Proteins co-purifying with GFP-Sgt1 versus GFP alone in heat-shocked Saccharomyces cerevisiae

Sgt1 is an essential Hsp90 co-chaperone that also binds Skp1, the adaptor of SCF ubiquitin ligases. Under proteotoxic stress it gathers in foci, in a manner that depends on Hsp90 and the proteasome. Yeast cells expressing GFP-Sgt1, or GFP alone as a control, were shifted to 42 °C for 30 minutes. Tagged proteins were then captured with anti-GFP beads and the co-purifying proteins were quantified with isobaric tags.

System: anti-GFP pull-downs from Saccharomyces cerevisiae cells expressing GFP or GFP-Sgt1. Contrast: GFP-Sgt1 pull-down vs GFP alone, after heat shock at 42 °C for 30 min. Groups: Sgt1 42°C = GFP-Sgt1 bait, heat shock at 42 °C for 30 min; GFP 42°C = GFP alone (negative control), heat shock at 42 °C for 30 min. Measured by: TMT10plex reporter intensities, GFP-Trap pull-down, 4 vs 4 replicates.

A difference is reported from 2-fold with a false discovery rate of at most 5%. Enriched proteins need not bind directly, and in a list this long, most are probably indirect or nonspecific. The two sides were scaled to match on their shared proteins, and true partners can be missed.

Of 1461 proteins tested, 131 were enriched.

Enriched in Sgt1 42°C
HSC82 (ATP-dependent molecular chaperone HSC82): 13-fold, 4/4 agree; FYV8 (Protein FYV8): 9.3-fold, 4/4 agree; NET1 (Nucleolar protein NET1): 9.2-fold, 4/4 agree; REG1 (Resistance to glucose repression protein 1): 9.1-fold, 4/4 agree; DMA2 (E3 ubiquitin-protein ligase DMA2): 8.6-fold, 4/4 agree; HSP82 (ATP-dependent molecular chaperone HSP82): 8.5-fold, 4/4 agree; UFO1 (Ubiquitin ligase complex F-box protein UFO1): 8.1-fold, 4/4 agree; SKP1 (Suppressor of kinetochore protein 1): 8-fold, 4/4 agree; PPT1 (Serine/threonine-protein phosphatase T): 7.7-fold, 4/4 agree; SKP2 (F-box protein SKP2): 7.6-fold, 4/4 agree.
HRT3 (F-box protein HRT3): 6.4-fold, 4/4 agree; MET30 (F-box protein MET30): 6.1-fold, 4/4 agree; DAS1 (F-box protein DAS1): 5.9-fold, 4/4 agree; TOF2 (Topoisomerase 1-associated factor 2): 5.9-fold, 4/4 agree; DMA1 (E3 ubiquitin-protein ligase DMA1): 5.9-fold, 4/4 agree; STI1 (Heat shock protein STI1): 5.8-fold, 4/4 agree; CPR6 (Peptidyl-prolyl cis-trans isomerase CPR6): 5-fold, 4/4 agree; MDM30 (Mitochondrial distribution and morphology protein 30): 4.9-fold, 4/4 agree; RCY1 (Recyclin-1): 4.8-fold, 4/4 agree; MIL1 (Probable lipase MIL1): 4.7-fold, 4/4 agree.
GLE1 (mRNA export factor GLE1): 4.5-fold, 2/2 agree; CNS1 (Hsp70/Hsp90 co-chaperone CNS1): 4.4-fold, 2/2 agree; FAP7 (Adenylate kinase isoenzyme 6 homolog FAP7): 4.3-fold, 2/2 agree; SEC2 (Rab guanine nucleotide exchange factor SEC2): 4.3-fold, 4/4 agree; MFB1 (Mitochondrial F-box protein MFB1): 3.8-fold, 4/4 agree; TRP4 (Anthranilate phosphoribosyltransferase): 3.7-fold, 4/4 agree; EBP2 (rRNA-processing protein EBP2): 3.5-fold, 4/4 agree; NUD1 (Protein NUD1): 3.5-fold, 2/2 agree; RAV2 (Regulator of V-ATPase in vacuolar membrane protein 2): 3.4-fold, 4/4 agree; CDC34 (Ubiquitin-conjugating enzyme E2-34 kDa): 3.4-fold, 4/4 agree.
CYR1 (Adenylate cyclase): 3.4-fold, 4/4 agree; SPP381 (Pre-mRNA-splicing factor SPP381): 3.3-fold, 4/4 agree; CDC4 (Cell division control protein 4): 3.3-fold, 4/4 agree; UFD4 (Ubiquitin fusion degradation protein 4): 3.2-fold, 4/4 agree; SSF1 (Ribosome biogenesis protein SSF1): 3.2-fold, 2/2 agree; IRR1 (Cohesin subunit SCC3): 3.2-fold, 4/4 agree; SIR2 (NAD-dependent histone deacetylase SIR2): 3.1-fold, 2/2 agree; RTT106 (Histone chaperone RTT106): 3.1-fold, 4/4 agree; IML2 (Inclusion body clearance protein IML2): 3-fold, 4/4 agree; ALR1 (Magnesium transporter ALR1): 2.9-fold, 4/4 agree.
SRP1 (Importin subunit alpha): 2.9-fold, 4/4 agree; YCS4 (Condensin complex subunit 1): 2.9-fold, 4/4 agree; AHA1 (Hsp90 co-chaperone AHA1): 2.8-fold, 4/4 agree; YPD1 (Phosphorelay intermediate protein YPD1): 2.8-fold, 2/2 agree; BOP2 (Protein BOP2): 2.8-fold, 4/4 agree; ASF1 (Histone chaperone ASF1): 2.8-fold, 4/4 agree; BMH1 (Protein BMH1): 2.7-fold, 4/4 agree; NSR1 (Nuclear localization sequence-binding protein): 2.7-fold, 4/4 agree; SRC1 (Inner nuclear membrane protein SRC1): 2.7-fold, 4/4 agree; CRM1 (Exportin-1): 2.7-fold, 4/4 agree.
MET18 (DNA repair/transcription protein MET18/MMS19): 2.7-fold, 4/4 agree; GEA2 (ARF guanine-nucleotide exchange factor 2): 2.7-fold, 4/4 agree; ECM29 (Proteasome component ECM29): 2.6-fold, 4/4 agree; HSL1 (Probable serine/threonine-protein kinase HSL1): 2.6-fold, 4/4 agree; YAP1802 (Clathrin coat assembly protein AP180B): 2.5-fold, 2/2 agree; COG8 (Conserved oligomeric Golgi complex subunit 8): 2.5-fold, 4/4 agree; SUB2 (ATP-dependent RNA helicase SUB2): 2.5-fold, 4/4 agree; GIR2 (Protein GIR2): 2.5-fold, 4/4 agree; BMH2 (Protein BMH2): 2.5-fold, 4/4 agree; CEX1 (Cytoplasmic export protein 1): 2.5-fold, 4/4 agree.
SEC7 (ADP-ribosylation factor guanine nucleotide-exchange factor SEC7): 2.5-fold, 4/4 agree; PSY4 (Serine/threonine-protein phosphatase 4 regulatory subunit 2): 2.4-fold, 4/4 agree; PSY2 (Serine/threonine-protein phosphatase 4 regulatory subunit 3): 2.4-fold, 4/4 agree; CTR9 (RNA polymerase-associated protein CTR9): 2.4-fold, 4/4 agree; KAP122 (Importin beta-like protein KAP122): 2.4-fold, 4/4 agree; FUN30 (ATP-dependent helicase FUN30): 2.4-fold, 4/4 agree; BTN2 (Protein BTN2): 2.4-fold, 4/4 agree; CDC14 (Tyrosine-protein phosphatase CDC14): 2.4-fold, 4/4 agree; RRP15 (Ribosomal RNA-processing protein 15): 2.4-fold, 4/4 agree; SPA2 (Protein SPA2): 2.4-fold, 4/4 agree.
YDR131C (F-box protein YDR131C): 2.4-fold, 4/4 agree; BUD8 (Bud site selection protein 8): 2.4-fold, 4/4 agree; NHA1 (Na(+)/H(+) antiporter): 2.4-fold, 2/2 agree; NOP15 (Ribosome biogenesis protein 15): 2.4-fold, 2/2 agree; SXM1 (Importin beta SMX1): 2.4-fold, 4/4 agree; APL1 (AP-2 complex subunit beta): 2.4-fold, 4/4 agree; KAP114 (Importin subunit beta-5): 2.3-fold, 4/4 agree; ARP8 (Actin-like protein ARP8): 2.3-fold, 4/4 agree; CDC53 (Cell division control protein 53): 2.3-fold, 4/4 agree; NMD5 (Nonsense-mediated mRNA decay protein 5): 2.3-fold, 4/4 agree.
LAG2 (Cullin-associated NEDD8-dissociated protein 1 homolog): 2.3-fold, 4/4 agree; VMA8 (V-type proton ATPase subunit D): 2.3-fold, 2/2 agree; SPL2 (Putative cyclin-dependent kinase inhibitor SPL2): 2.3-fold, 4/4 agree; PMA1 (Plasma membrane ATPase 1): 2.3-fold, 4/4 agree; STE20 (Serine/threonine-protein kinase STE20): 2.3-fold, 4/4 agree; REP1 (Partitioning protein REP1): 2.3-fold, 4/4 agree; RGD2 (Rho-GTPase-activating protein RGD2): 2.3-fold, 4/4 agree; RNA1 (Ran GTPase-activating protein 1): 2.3-fold, 4/4 agree; CDC15 (Cell division control protein 15): 2.3-fold, 4/4 agree; KAP95 (Importin subunit beta-1): 2.2-fold, 4/4 agree.
LOS1 (Exportin-T): 2.2-fold, 4/4 agree; SIP2 (SNF1 protein kinase subunit beta-2): 2.2-fold, 4/4 agree; MCM3 (DNA replication licensing factor MCM3): 2.2-fold, 4/4 agree; NPA3 (GPN-loop GTPase 1): 2.2-fold, 4/4 agree; RIA1 (Ribosome assembly protein 1): 2.2-fold, 4/4 agree; MOT1 (TATA-binding protein-associated factor MOT1): 2.2-fold, 4/4 agree; KAP123 (Importin subunit beta-4): 2.2-fold, 4/4 agree; MTR10 (mRNA transport regulator MTR10): 2.2-fold, 4/4 agree; HGH1 (Protein HGH1): 2.2-fold, 4/4 agree; RGD1 (RHO GTPase-activating protein RGD1): 2.2-fold, 4/4 agree.
COG3 (Conserved oligomeric Golgi complex subunit 3): 2.2-fold, 4/4 agree; AVL9 (Late secretory pathway protein AVL9): 2.2-fold, 4/4 agree; PDR5 (Pleiotropic ABC efflux transporter of multiple drugs): 2.2-fold, 4/4 agree; SPT6 (Transcription elongation factor SPT6): 2.2-fold, 4/4 agree; IRA2 (Inhibitory regulator protein IRA2): 2.2-fold, 2/2 agree; URA2 (Multifunctional protein URA2): 2.2-fold, 4/4 agree; HCH1 (Hsp90 co-chaperone HCH1): 2.1-fold, 2/2 agree; KAP120 (Importin beta-like protein KAP120): 2.1-fold, 4/4 agree; PCT1 (Choline-phosphate cytidylyltransferase): 2.1-fold, 4/4 agree; STE11 (Serine/threonine-protein kinase STE11): 2.1-fold, 2/2 agree.
MAD2 (Mitotic spindle checkpoint component MAD2): 2.1-fold, 2/2 agree; GCN1 (eIF-2-alpha kinase activator GCN1): 2.1-fold, 4/4 agree; VMA5 (V-type proton ATPase subunit C): 2.1-fold, 4/4 agree; FPR4 (FK506-binding protein 4): 2.1-fold, 4/4 agree; SSF2 (Ribosome biogenesis protein SSF2): 2.1-fold, 4/4 agree; VIR1 (Protein virilizer): 2.1-fold, 4/4 agree; EFM1 (Protein-lysine N-methyltransferase EFM1): 2.1-fold, 4/4 agree; BUD27 (Bud site selection protein 27): 2.1-fold, 4/4 agree; GAL83 (SNF1 protein kinase subunit beta-3): 2.1-fold, 4/4 agree; SUP45 (Eukaryotic peptide chain release factor subunit 1): 2.1-fold, 4/4 agree.
YPR089W (Dilute domain-containing protein YPR089W): 2.1-fold, 4/4 agree; DBP5 (ATP-dependent RNA helicase DBP5): 2.1-fold, 4/4 agree; RRP36 (rRNA biogenesis protein RRP36): 2.1-fold, 4/4 agree; PSK1 (Serine/threonine-protein kinase PSK1): 2-fold, 4/4 agree; TIF1 (ATP-dependent RNA helicase eIF4A): 2-fold, 4/4 agree; STU1 (Protein STU1): 2-fold, 4/4 agree; MCM6 (DNA replication licensing factor MCM6): 2-fold, 4/4 agree; CDC123 (Translation initiation factor eIF2 assembly protein): 2-fold, 4/4 agree; PSE1 (Importin subunit beta-3): 2-fold, 4/4 agree; ESBP6 (Uncharacterized transporter ESBP6): 2-fold, 2/2 agree.
COG4 (Conserved oligomeric Golgi complex subunit 4): 2-fold, 4/4 agree.

After heat shock, both yeast Hsp90 isoforms (Hsc82 and Hsp82) are strongly enriched with Sgt1. Several Hsp90 co-chaperones are also enriched, including Sti1, Cpr6, Cns1 and Aha1. Skp1 and a set of F-box proteins are enriched as well, and all values are relative to a GFP-only pull-down rather than cellular amounts.